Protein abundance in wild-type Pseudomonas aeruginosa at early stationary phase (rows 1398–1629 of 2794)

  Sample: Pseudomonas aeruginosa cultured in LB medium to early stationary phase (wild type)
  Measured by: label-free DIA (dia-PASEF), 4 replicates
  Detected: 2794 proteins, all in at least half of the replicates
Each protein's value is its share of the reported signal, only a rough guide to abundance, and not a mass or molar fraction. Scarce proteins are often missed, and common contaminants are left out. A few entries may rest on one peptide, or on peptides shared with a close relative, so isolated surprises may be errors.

symbol	protein	share (ppm)	seen in
mutM	Formamidopyrimidine-DNA glycosylase	120	4/4
PA3470	Nudix hydrolase domain-containing protein	120	4/4
PA4426	BON domain-containing protein	120	4/4
PA3110	SPOR domain-containing protein	120	4/4
PA3272	Probable ATP-dependent DNA helicase	120	4/4
lrp	Leucine-responsive regulatory protein	120	4/4
aroK	Shikimate kinase	120	4/4
ilvH	Acetolactate synthase small subunit	120	4/4
PA0536	TPM domain-containing protein	120	4/4
PA2683	Probable serine/threonine dehydratase, degradative	120	4/4
PA3819	Glycine zipper 2TM domain-containing protein	120	4/4
PA3324	Probable short-chain dehydrogenase	120	4/4
pchE	Pyochelin synthetase PchE	120	4/4
gatC	Glutamyl-tRNA(Gln) amidotransferase subunit C	120	4/4
PA0840	Probable oxidoreductase	120	4/4
PA1741	GST N-terminal domain-containing protein	120	4/4
PA4577	Uncharacterized protein	120	4/4
xcpY	Type II secretion system protein L	120	4/4
PA1825	Transmembrane protein	120	4/4
PA5201	S1 motif domain-containing protein	120	4/4
PA3833	DNA polymerase III subunit chi	110	4/4
hemA	Glutamyl-tRNA reductase	110	4/4
mupP	N-acetylmuramic acid 6-phosphate phosphatase	110	4/4
PA0541	Cytochrome c	110	4/4
lpxK	Tetraacyldisaccharide 4'-kinase	110	4/4
PA3459	asparagine synthase (glutamine-hydrolyzing)	110	4/4
bglX	beta-glucosidase	110	4/4
PA3753	Uncharacterized protein PA3753	110	4/4
wbpM	Nucleotide sugar epimerase/dehydratase WbpM	110	4/4
nuoI	NADH-quinone oxidoreductase subunit I	110	4/4
PA1890	Probable glutathione S-transferase	110	4/4
fmt	Methionyl-tRNA formyltransferase	110	4/4
PA4800	Methyltransferase type 11 domain-containing protein	110	4/4
PA3297	Probable ATP-dependent helicase	110	4/4
apaG	Protein ApaG	110	4/4
PA1269	Probable transcriptional regulator	110	4/4
hitA	Ferric iron-binding periplasmic protein HitA	110	4/4
PA3322	HTH merR-type domain-containing protein	110	4/4
PA1474	Flagellar hook-length control protein-like C-terminal domain-containing protein	110	4/4
pilP	Type IV pilus inner membrane component PilP	110	4/4
hisH1	Imidazole glycerol phosphate synthase subunit HisH 1	110	4/4
hflX	GTPase HflX	110	4/4
PA0156	Probable Resistance-Nodulation-Cell Division (RND) efflux membrane fusion protein	110	4/4
dauB	NAD(P)H-dependent anabolic L-arginine dehydrogenase DauB	110	4/4
PA2896	Probable sigma-70 factor, ECF subfamily	110	4/4
PA5047	Peptidase M48 domain-containing protein	110	4/4
ribF	Riboflavin biosynthesis protein	110	4/4
spuE	Spermidine-binding periplasmic protein SpuE	110	4/4
PA4430	Cytochrome b	110	4/4
fliN	Flagellar motor switch protein FliN	110	4/4
PA3965	Probable transcriptional regulator	110	4/4
PA4345	Lipid/polyisoprenoid-binding YceI-like domain-containing protein	110	4/4
PA1630	Probable transcriptional regulator	110	4/4
PA3047	Probable D-alanyl-D-alanine carboxypeptidase	110	4/4
PA3618	Nicotinamide-nucleotide amidohydrolase PncC	110	4/4
PA3882	Methyltransferase type 11 domain-containing protein	110	4/4
PA5381	Uncharacterized protein	110	4/4
gshB	Glutathione synthetase	110	4/4
fimW	Cyclic-di-GMP receptor FimW	110	4/4
motD	MotD	110	4/4
PA1005	Putative beta-barrel assembly-enhancing protease	110	4/4
PA3728	AAA family ATPase	110	4/4
kynU	Kynureninase	110	4/4
sstT	Serine/threonine transporter SstT	110	4/4
PA4360	Chromosome segregation ATPase	110	4/4
PA3844	GST N-terminal domain-containing protein	110	4/4
PA4879	AsmA domain-containing protein	110	4/4
PA0182	Probable short-chain dehydrogenase	110	4/4
PA5220	Uncharacterized protein	110	4/4
cmpX	Small-conductance mechanosensitive channel	110	4/4
PA4348	Metallo-beta-lactamase domain-containing protein	110	4/4
PA1753	UspA domain-containing protein	110	4/4
ispB	Octaprenyl-diphosphate synthase	110	4/4
ung	Uracil-DNA glycosylase	110	4/4
PA2601	Probable transcriptional regulator	110	4/4
recQ	DNA helicase	110	4/4
dnaG	DNA primase	110	4/4
PA5176	Nudix hydrolase domain-containing protein	110	4/4
PA2419	Probable hydrolase	110	4/4
mmsB	3-hydroxyisobutyrate dehydrogenase	110	4/4
PA3239	VacJ family lipoprotein	110	4/4
ftsI	Peptidoglycan D,D-transpeptidase FtsI	110	4/4
hflD	High frequency lysogenization protein HflD homolog	110	4/4
glcE	Glycolate oxidase subunit GlcE	110	4/4
moaD	Molybdopterin synthase sulfur carrier subunit	110	4/4
PA2793	Lipoprotein	110	4/4
PA4164	Putative gamma-glutamylcyclotransferase	110	4/4
betI	HTH-type transcriptional regulator BetI	110	4/4
holA	DNA polymerase III subunit delta	110	4/4
PA3858	Probable amino acid-binding protein	110	4/4
PA0952	Uncharacterized protein	110	4/4
PA1745	Lipoprotein	110	4/4
PA0386	Heme chaperone HemW	110	4/4
smc	Chromosome partition protein Smc	110	4/4
hexR	HTH-type transcriptional regulator HexR	110	4/4
PA4035	FecR protein domain-containing protein	110	4/4
betA	Oxygen-dependent choline dehydrogenase	110	4/4
narK2	Nitrate/nitrite transporter	110	4/4
ntrC	DNA-binding transcriptional regulator NtrC	100	4/4
PA1576	Probable 3-hydroxyisobutyrate dehydrogenase	100	4/4
PA2875	AAA family ATPase	100	4/4
rlpA	Endolytic peptidoglycan transglycosylase RlpA	100	4/4
fha1	Fha1	100	4/4
PA3255	Phosphoserine phosphatase	100	4/4
PA4322	AAA+ ATPase domain-containing protein	100	4/4
PA5269	Uncharacterized protein	100	4/4
PA2211	Amidohydrolase-related domain-containing protein	100	2/4
PA3958	Endonuclease/exonuclease/phosphatase domain-containing protein	100	4/4
inaA	InaA protein	100	4/4
pdxY	Pyridoxal kinase PdxY	100	4/4
folA	Dihydrofolate reductase	100	4/4
PA4461	Lipopolysaccharide export system ATP-binding protein LptB	100	4/4
PA0601	Probable two-component response regulator	100	4/4
PA1748	Probable enoyl-CoA hydratase/isomerase	100	4/4
dnaA	Chromosomal replication initiator protein DnaA	100	4/4
PA1228	Uncharacterized protein	100	4/4
PA3426	Probable enoyl CoA-hydratase/isomerase	100	4/4
prmC	Release factor glutamine methyltransferase	100	4/4
rlmE	Ribosomal RNA large subunit methyltransferase E	100	4/4
PA2090	Luciferase-like domain-containing protein	100	4/4
PA2216	FAH family protein	100	4/4
PA3695	Serine aminopeptidase S33 domain-containing protein	100	4/4
aotM	Histidine/lysine/arginine/ornithine transport system permease protein HisM	100	4/4
PA5017	EAL domain-containing protein	100	4/4
PA4689	Mce/MlaD domain-containing protein	100	4/4
PA4872	Oxaloacetate decarboxylase	100	4/4
bkdR	Bkd operon transcriptional regulator	100	4/4
pxpA2	5-oxoprolinase subunit A 2	100	4/4
PA5329	Thioesterase domain-containing protein	100	4/4
PA3021	Lysozyme inhibitor LprI N-terminal domain-containing protein	100	4/4
PA2630	JmjC domain-containing protein	100	4/4
PA4656	TIGR01777 family protein	100	4/4
PA1204	NAD(P)H-dependent FMN reductase PA1204	100	4/4
PA1128	Probable transcriptional regulator	100	4/4
cmoA	Carboxy-S-adenosyl-L-methionine synthase	100	4/4
secF	Protein translocase subunit SecF	100	4/4
PA5188	Probable 3-hydroxyacyl-CoA dehydrogenase	100	4/4
grx	Glutaredoxin	100	4/4
PA0915	DUF1456 family protein	100	4/4
mutS	DNA mismatch repair protein MutS	100	4/4
PA2989	PilZ domain-containing protein	100	4/4
PA5291	Probable choline transporter	100	4/4
cheZ	Protein phosphatase CheZ	100	4/4
cysP	Thiosulfate-binding protein	100	4/4
lasA	Protease LasA	100	4/4
PA3668	Fe-S metabolism associated domain-containing protein	100	4/4
holC	DNA polymerase III subunit chi	100	4/4
PA5133	Peptidase M23 domain-containing protein	100	4/4
priA	Primosomal protein N'	100	4/4
PA5376	Probable ATP-binding component of ABC transporter	100	4/4
PA4069	dTDP-4-dehydrorhamnose reductase	100	4/4
pdhA	Pyruvate dehydrogenase E1 component subunit alpha	100	4/4
uvrC	UvrABC system protein C	99	4/4
narX	Sensor protein	99	4/4
lpxH	UDP-2,3-diacylglucosamine hydrolase	99	4/4
cmoB	tRNA U34 carboxymethyltransferase	99	4/4
PA1995	MmcQ/YjbR family DNA-binding protein	99	4/4
PA4372	Imelysin-like domain-containing protein	99	4/4
PA3084	DUF2797 domain-containing protein	99	4/4
mcpA	Methyl-accepting chemotaxis protein McpA	99	4/4
tilS	tRNA(Ile)-lysidine synthase	99	4/4
PA2699	Amidohydrolase 3 domain-containing protein	99	4/4
PA3945	N-acetyltransferase domain-containing protein	99	4/4
tonB	Protein TonB	98	4/4
carA	Carbamoyl phosphate synthase small chain	98	4/4
PA0987	Integrase catalytic domain-containing protein	98	4/4
gloB	Hydroxyacylglutathione hydrolase	98	4/4
PA1377	N-acetyltransferase domain-containing protein	98	4/4
PA0361	Glutathione hydrolase proenzyme	98	4/4
ahpF	Alkyl hydroperoxide reductase subunit F	98	4/4
PA1205	Putative quercetin 2,3-dioxygenase PA1205	98	4/4
aprF	Alkaline protease secretion protein AprF	98	4/4
glyA1	Serine hydroxymethyltransferase 1	98	4/4
PA2594	Solute-binding protein family 3/N-terminal domain-containing protein	97	4/4
PA1157	Probable two-component response regulator	97	4/4
PA0157	Probable Resistance-Nodulation-Cell Division (RND) efflux membrane fusion protein	97	4/4
PA2176	NAD-dependent epimerase	97	4/4
PA4374	Probable Resistance-Nodulation-Cell Division (RND) efflux membrane fusion protein	97	4/4
PA0456	Probable cold-shock protein	97	4/4
PA2040	Probable glutamine synthetase	97	4/4
psd	Phosphatidylserine decarboxylase proenzyme	96	4/4
tssM1	Type VI secretion system component TssM1	96	4/4
pilT	Type IV pilus retractation ATPase PilT	95	4/4
rsmI	Ribosomal RNA small subunit methyltransferase I	95	4/4
PA1462	Probable plasmid partitioning protein	95	4/4
prfA	Peptide chain release factor 1	95	4/4
PA1579	Uncharacterized protein PA1579	95	4/4
bfiS	histidine kinase	95	4/4
dapF	Diaminopimelate epimerase	95	4/4
PA4533	FAD/FMN-containing dehydrogenase	94	4/4
folM	Dihydromonapterin reductase	94	4/4
wbpX	Glycosyltransferase WbpX	94	4/4
PA1182	Probable transcriptional regulator	94	4/4
PA0533	Probable transcriptional regulator	94	4/4
PA0941	Thioredoxin-like fold domain-containing protein	94	4/4
PA5115	Methyltransferase domain-containing protein	94	4/4
PA2436	Secreted protein	94	4/4
PA2135	Probable transporter	94	4/4
dxr	1-deoxy-D-xylulose 5-phosphate reductoisomerase	93	4/4
PA1140	Cupin type-2 domain-containing protein	93	4/4
fliI	Flagellum-specific ATP synthase	93	4/4
mexI	Probable Resistance-Nodulation-Cell Division (RND) efflux transporter	93	4/4
ambB	AMB antimetabolite synthetase AmbB	93	4/4
mpl	UDP-N-acetylmuramate--L-alanyl-gamma-D-glutamyl-meso-2,6-diaminoheptandioate ligase	93	4/4
lhpL	Bifunctional trans-3-hydroxy-L-proline dehydratase/2-epimerase	93	4/4
PA1110	Dual-specificity RNA pseudouridine synthase RluF	93	4/4
nirH	Siroheme decarboxylase NirH subunit	93	4/4
cpoB	Cell division coordinator CpoB	92	4/4
PA0102	Carbonic anhydrase	92	4/4
PA3215	Probable transcriptional regulator	92	4/4
pctA	Methyl-accepting chemotaxis protein PctA	92	4/4
PA3211	Intermembrane phospholipid transport system permease protein MlaE	92	4/4
PA3228	Probable ATP-binding/permease fusion ABC transporter	92	4/4
ddlB	D-alanine--D-alanine ligase B	91	4/4
deaD	ATP-dependent RNA helicase DeaD	91	4/4
liuE	3-hydroxy-3-isohexenylglutaryl-CoA/hydroxy-methylglutaryl-CoA lyase	91	4/4
PA4636	Phospholipid/glycerol acyltransferase domain-containing protein	91	4/4
PA2894	Translation initiation factor 2	91	4/4
PA1934	DUF4354 family protein	91	4/4
PA3761	N-Acetyl-D-Glucosamine phosphotransferase system transporter	91	4/4
PA0838	Glutathione peroxidase	91	4/4
PA1160	Uncharacterized protein	91	4/4
rluA	Dual-specificity RNA pseudouridine synthase RluA	91	4/4
PA2329	Probable ATP-binding component of ABC transporter	91	4/4
PA3445	Solute-binding protein family 3/N-terminal domain-containing protein	91	4/4
PA0007	Cytochrome c domain-containing protein	91	4/4
PA5003	GNAT family N-acetyltransferase	91	4/4
lap	Aminopeptidase	91	4/4
PA3312	Probable 3-hydroxyisobutyrate dehydrogenase	91	4/4
PA0906	Probable transcriptional regulator	90	4/4
nadB	L-aspartate oxidase	90	4/4
rsmB	Ribosomal RNA small subunit methyltransferase B	90	4/4